Title: UCK1 (Uridine-cytidine kinase 1), Homo sapiens [Q9HA47]

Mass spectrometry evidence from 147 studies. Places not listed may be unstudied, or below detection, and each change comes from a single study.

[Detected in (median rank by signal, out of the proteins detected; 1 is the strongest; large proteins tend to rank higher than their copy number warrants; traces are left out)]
* Merkel cell carcinoma xenograft tumor (Homo sapiens with Mus musculus); #2400 of 11000 (1 study)
* IMR-90 cells; #2200 of 7500 (1 study)
* pheochromocytoma cells; #2000 of 3600 (1 study)
* HMC3 cells; #3100 of 8200 (1 study)
* fibroblasts (Homo sapiens with Human betaherpesvirus 5); #2900 of 6900 (1 study)
* SK-MEL-2 cells; #2900 of 6600 (1 study)
* HEK293T cells; #3000 of 7100 (13 studies, middle half 1800 to 4200)
* DAOY cells; #3000 of 7000 (1 study)
* melanoma cells; #3100 of 7400 (1 study)
* QBI-293 cells; #3100 of 7000 (1 study)
* Ishikawa cells; #3100 of 6800 (1 study)
* fibroblasts; #3300 of 6800 (1 study)
* glioma stem cells; #3700 of 8500 (2 studies, 3000 to 4400)
* 2-cell embryo; #3100 of 6100 (1 study)
* SK-MEL-147 cells; #3600 of 8000 (1 study)
* A2780 cells; #3600 of 7600 (2 studies, 2100 to 5000)
* HCT116 cells; #3800 of 8300 (3 studies, 3000 to 7300)
* germinal vesicle oocytes; #3300 of 6000 (1 study)
* K562 cells; #3800 of 7700 (3 studies, 3000 to 4400)
* neural progenitor cells; #3600 of 6500 (2 studies, 3100 to 4000)
* U2OS cells; #4300 of 9300 (2 studies, 2400 to 6200)
* Caco-2 cells; #3300 of 5500 (2 studies, 2000 to 4700)
* THP-1 cells; #3800 of 7100 (1 study)
* heart left ventricle; #3800 of 6800 (2 studies, 2300 to 5200)
* head and neck squamous cell carcinoma tumor; #4500 of 9200 (1 study)
* A375 cells; #4200 of 8000 (2 studies, 3000 to 5300)
* telencephalic organoids; #3600 of 5900 (1 study)
* neurons; #3600 of 5800 (1 study)
* Flp-In 293 cells; #4200 of 7700 (1 study)
* HAP1 cells; #4100 of 7600 (3 studies, 2100 to 4600)
* iPSC-derived macrophages; #4600 of 9100 (1 study)
* Flp-In T-REx 293 cells; #4400 of 8300 (1 study)
* iPSC-derived retinal pigment epithelium; #4300 of 7600 (1 study)
* double-positive cells; #3700 of 5800 (1 study)
* MCF-7 cells; #4200 of 7500 (6 studies, 2200 to 6200)
* pancreatic neuroendocrine neoplasm; #4100 of 7000 (1 study)
* prefrontal cortex; #4600 of 8500 (1 study)
* hESC-derived organoids; #4200 of 7200 (1 study)
* BT-474 cells; #4500 of 8000 (2 studies, 3900 to 5100)
* cerebral organoids; #4400 of 7500 (3 studies, 4200 to 4800)
* SK-MEL-28 cells; #5300 of 11000 (1 study)
* iPSC-derived cardiomyocytes; #5300 of 11000 (1 study)
* BLM cells; #4500 of 7700 (1 study)
* HEK293 cells; #4400 of 7300 (13 studies, middle half 3800 to 4600)
* RKO cells; #4400 of 7300 (3 studies, 3900 to 4900)
* pancreatic islets; #4400 of 6900 (1 study)
* foreskin fibroblasts; #5000 of 9000 (1 study)
* EBC-1 cells; #4400 of 7100 (1 study)
* PC-3 cells; #4300 of 6600 (2 studies, 3900 to 4700)
* T47D cells; #4100 of 5900 (1 study)
* liver spheroids; #4100 of 5900 (1 study)
* differentiated neural progenitor cells; #4100 of 5900 (1 study)
* SH-SY5Y cells; #5000 of 8900 (4 studies, 2700 to 6200)
* MDA-MB-231 cells; #5200 of 9300 (3 studies, 1100 to 6200)
* BT-549 cells; #4700 of 7500 (1 study)
* iPSC-derived dopaminergic neurons; #5100 of 8800 (1 study)
* induced pluripotent stem cells; #4900 of 7900 (8 studies, middle half 4100 to 5100)
* K029A cells; #4500 of 6600 (1 study)
* medulloblastoma; #5000 of 8200 (1 study)
* Jurkat cells; #5000 of 7900 (4 studies, 3800 to 5800)
* prostate cancer cells; #5500 of 9600 (1 study)
* medulloblastoma tumor; #5100 of 8300 (1 study)
* 1321N1 cells; #6000 of 11000 (1 study)
* HaCaT cells; #5100 of 7700 (2 studies, 4000 to 6200)
* T-REx-293 cells; #5500 of 8900 (1 study)
* HEK293 Flp-In cells; #5400 of 8400 (1 study)
* A549 cells; #5200 of 7900 (3 studies, 3100 to 6400)
* induced neurons; #5500 of 8700 (2 studies, 4700 to 6300)
* lentoid bodies; #5600 of 8700 (1 study)
* NCI-H2030 cells; #5300 of 7900 (1 study)
* PSN1 cells; #5700 of 8900 (1 study)
* LPS141 cells; #5500 of 8200 (1 study)
* Huh7 cells; #5800 of 9000 (4 studies, 3600 to 6300)
* MDA-MB-468 cells; #6400 of 11000 (1 study)
* MIA PaCa-2 cells; #5800 of 8600 (1 study)
* HT-1080 cells; #5900 of 8900 (1 study)
* lymphoma cell lines; #6000 of 9100 (1 study)
* embryonic stem cells; #6100 of 9300 (2 studies, 5900 to 6300)
* NCI-H660 cells; #6300 of 9500 (1 study)
* embryoid bodies; #6300 of 9000 (1 study)
* LS180 cells; #7500 of 11000 (1 study)

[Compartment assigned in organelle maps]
* cytosol, including cytoskeleton; HCC827 cells, NCI-H322 cells
* cytosol; HEK293 cells

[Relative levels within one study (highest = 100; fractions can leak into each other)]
* MCF7 cells 100, HCC1187 cells 79, HCC70 cells 70, BT-549 cells 68, down to HCC1954 cells 55
* COG-LL-394h cells 100, Jurkat cells 99, MOLT-4 cells 95, COG-LL-332h cells 93, down to BE-13 cells 33
* SK-MEL-2 cells 100, SK-MEL-147 cells 96, MCF7 cells 81, Jurkat cells 80, down to A431 cells 20

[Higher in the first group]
* EBV infection (2 days) vs uninfected — primary B cells isolated from human peripheral blood and cultured — 1.3× (n=3)
* TM9SF2 knockdown vs non-targeting shRNA control — human H460 lung cancer cells — 1.5× (n=3)
* chronic heat stress 39 °C for 4 days vs 37 °C, Hsp90α knockout — human HEK293T cells — 2.2× (n=3)
* chronic heat stress 39 °C for 4 days vs 37 °C, Hsp90β knockout — human HEK293T cells — 2× (n=3)
* iPSC 201B7 vs parental dermal fibroblasts — human induced pluripotent stem cells 201B7 vs human dermal fibroblasts HDF1388 in culture — 1.9× (n=3)
* erdafitinib-resistant vs parental — human JMSU1 bladder cancer cells — 1.6× (n=3)
* long-term estrogen-deprived (LTED) vs parental, both serum-starved and unstimulated — human MCF7 breast cancer cells — 1.6× (n=3)
* tamoxifen-resistant (TAMR) vs parental, both serum-starved and unstimulated — human MCF7 breast cancer cells — 2.1× (n=3)
* tamoxifen-resistant (TAMR) cells with 4-hydroxytamoxifen vs parental cells in normal medium — human MCF7 breast cancer cells — 1.6× (n=3)
* 5 uM brequinar (24 h) vs DMSO — human PaTu-8902 pancreatic cancer cells — 1.6× (n=3)
* DON vs untreated — human U937 promonocytic cells — 1.3× (n=3)

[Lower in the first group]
* 3D culture vs 2D adherent culture, control shGFP cells — human A673 Ewing sarcoma cells — 1.3× (n=3)
* STIL vs FOXJ1-negative epithelium — laser-microdissected epithelial cells from human fallopian tube lesions and high-grade serous carcinoma — 1.6× (n=8)
* invasive carcinoma vs FOXJ1-negative epithelium — laser-microdissected epithelial cells from human fallopian tube lesions and high-grade serous carcinoma — 1.7× (n=6)
* Torin2 (24 h) vs DMSO — human HMC3 microglial cells — 1.8× (n=3)
* PHD2 and GSTP1 double knockout vs control — human HT29 colorectal cancer cells — 1.6× (n=3)
* replicative senescent vs proliferative, both ATP-supplemented — NP-40-soluble fraction of human IMR90 lung fibroblasts — 3.7× (n=4)
* DMAG-17 (3 days) vs untreated — proliferative early-passage human IMR90 lung fibroblasts — 1.7× (n=3)
* serum starvation (0.01% FBS, 1 day) vs complete medium — proliferative early-passage human IMR90 lung fibroblasts — 1.8× (n=3)
* hydrogen peroxide (2 h, lysed 24 h later) vs untreated — proliferative early-passage human IMR90 lung fibroblasts — 1.6× (n=3)
* Ngn2-induced neurons (18 days) vs hiPSCs — human hiPSC-derived Ngn2-induced neurons vs human hiPSCs — 2.1× (n=2)
* day 1 vs day 0 of neuronal differentiation — H9 human embryonic stem cells differentiating into induced neurons by NGN2 induction — 1.4× (n=2)
* day 2 vs day 0 of neuronal differentiation — H9 human embryonic stem cells differentiating into induced neurons by NGN2 induction — 1.8× (n=2)
* day 4 vs day 0 of neuronal differentiation — H9 human embryonic stem cells differentiating into induced neurons by NGN2 induction — 1.9× (n=2)
* day 6 vs day 0 of neuronal differentiation — H9 human embryonic stem cells differentiating into induced neurons by NGN2 induction — 1.6× (n=2); this study has 3 more such comparisons
* day 7 of neuronal induction vs undifferentiated iPSCs — human iPSC-derived cells carrying doxycycline-inducible NGN2, cultured feeder-free — 2.4× (n=3)
* day 14 of neuronal induction vs undifferentiated iPSCs — human iPSC-derived cells carrying doxycycline-inducible NGN2, cultured feeder-free — 2.1× (n=3)
* day 60 vs day 5 of maturation, cTnC D65A mutant — human iPSC-derived cardiomyocytes — 5.6× (n=3)
* day 7 of neuronal differentiation vs undifferentiated iPSCs — human KOLF2.1J iPSCs differentiated into neurons in culture — 2.8× (n=5)
* day 10 of neuronal differentiation vs undifferentiated iPSCs — human KOLF2.1J iPSCs differentiated into neurons in culture — 2.6× (n=5)
* day 14 of neuronal differentiation vs undifferentiated iPSCs — human KOLF2.1J iPSCs differentiated into neurons in culture — 4.3× (n=5)
* day 21 of neuronal differentiation vs undifferentiated iPSCs — human KOLF2.1J iPSCs differentiated into neurons in culture — 2.9× (n=5)
* day 28 of neuronal differentiation vs undifferentiated iPSCs — human KOLF2.1J iPSCs differentiated into neurons in culture — quantified only in day 0 (n=5)
* day 7 of differentiation vs day 0 iPSCs — human Ff-I01 iPSCs differentiated into hepatocyte-like cells in 2D culture — 1.4× (n=3)
* day 11 of differentiation vs day 0 iPSCs — human Ff-I01 iPSCs differentiated into hepatocyte-like cells in 2D culture — 1.8× (n=3)
* day 13 of differentiation vs day 0 iPSCs — human Ff-I01 iPSCs differentiated into hepatocyte-like cells in 2D culture — 2× (n=3)
* pitavastatin (24 h) vs DMSO, in BRAF-inhibitor resistant cells — human K029A melanoma cells — 1.5× (n=3)
* TGFb vs serum-free medium alone — human LX2 hepatic stellate cells — 1.5× (n=3)
* TGF-β1 vs untreated — human LX-2 hepatic stellate cell line lysates — 1.6× (n=6)
* palbociclib (7 days) vs DMSO, serum-free medium for the last 24 h — human MDA-MB-231 breast cancer cells — 1.5× (n=3)
* doxycycline-induced CDS2 knockout vs DMSO vehicle — human OMM2.5 uveal melanoma cells expressing Cas9 with a doxycycline-inducible CDS2 sgRNA — 1.9× (n=3)
* compound T (48 h) vs DMSO — human PC3 cells — 1.7× (n=3)
* differentiation for 10 days vs undifferentiated, wild type — human SH-SY5Y neuroblastoma cells — 1.7× (n=3)
* hypoxia vs normoxia, both at pH 6.4 — human SW1222 colorectal cancer cells — 2× (n=3)
* SW620 vs SW480 cells — human SW620 colorectal adenocarcinoma cells vs human SW480 colorectal adenocarcinoma cells — 2.2× (n=3)

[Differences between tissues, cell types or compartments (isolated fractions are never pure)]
* FOXJ1-positive vs FOXJ1-negative epithelium — laser-microdissected epithelial cells from human fallopian tube lesions and high-grade serous carcinoma — 2× higher (n=25)

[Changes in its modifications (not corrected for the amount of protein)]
* S11 phosphorylation (Q9HA47): Salmonella infection (30 min) vs uninfected — human HCT116 cells — 1.8× higher (n=3)
* S11 phosphorylation (Q9HA47): Salmonella infection for 2 h vs 30 min — human HCT116 cells — 1.8× lower (n=3)
* S253 phosphorylation (Q9HA47): HBSS starvation (1 h) vs fed DMEM — human A549 cells — 2.7× higher (n=6)
* S253 phosphorylation (Q9HA47): 30 min anti-IgM stimulation vs unstimulated, both with DMSO solvent — human BL-2 Burkitt lymphoma cells — 1.5× higher (n=2)
* S253 phosphorylation (Q9HA47): 10% serum (10 min) vs untreated — human BT-474 cells — 1.8× higher (n=4)
* S253 phosphorylation (Q9HA47): 10% serum (10 min) vs untreated — human cardiac myocytes (HCM) in culture — 2× higher (n=4)
* S253 phosphorylation (Q9HA47): 10% serum (10 min) vs untreated — human DLD-1 cells — 3× higher (n=4)
* S253 phosphorylation (Q9HA47): MRTX1257 (24 h) vs DMSO — human NCI-H358 lung cancer cells — 1.7× lower (n=4)
* S253 phosphorylation (Q9HA47): 10% serum (10 min) vs untreated — human HaCaT cells — 6.4× higher (n=4)
* S253 phosphorylation (Q9HA47): Salmonella infection (30 min) vs uninfected — human HCT116 cells — 2.3× higher (n=3)
* S253 phosphorylation (Q9HA47): Salmonella infection for 2 h vs 30 min — human HCT116 cells — 1.7× lower (n=3)
* S253 phosphorylation (Q9HA47): 10% serum (10 min) vs untreated — human MIA PaCa-2 cells — 1.8× higher (n=4)
* S253 phosphorylation (Q9HA47): 10% serum (10 min) vs untreated — human ML-1 cells — 1.9× higher (n=4)
* S253 phosphorylation (Q9HA47): vvDD-IL2 vaccinia virus infection vs mock — human PANC-1 pancreatic carcinoma cells — 1.3× higher (n=4)
* S253 phosphorylation (Q9HA47): DYRK1B-SFB overexpression (doxycycline, 36 h) vs DYRK1B control line — human RPE1 epithelial cells — 2.5× lower (n=2)
* S253 phosphorylation (Q9HA47): 10 µM ALGERNON (72 h) vs untreated — human U251 glioblastoma cells — 1.5× higher (n=4)
* T251 phosphorylation (Q9HA47): Salmonella infection (30 min) vs uninfected — human HCT116 cells — 2.2× higher (n=3)
* T251 phosphorylation (Q9HA47): DYRK1A(WT)-SFB overexpression vs parental — human RPE-1 retinal pigment epithelial cells — 2.6× lower (n=4)
* T251 phosphorylation (Q9HA47): kinase-dead DYRK1A(K188R)-SFB vs wild-type DYRK1A-SFB overexpression — human RPE-1 retinal pigment epithelial cells — 2.2× higher (n=4)
* T251 phosphorylation (Q9HA47): SCF (8 min) vs untreated — human skin-derived mast cells cultured from skin — quantified only in SCF 8 min (n=3)
* Y187 phosphorylation (Q9HA47): 10% serum (10 min) vs untreated — human cardiac myocytes (HCM) in culture — 3.5× lower (n=4)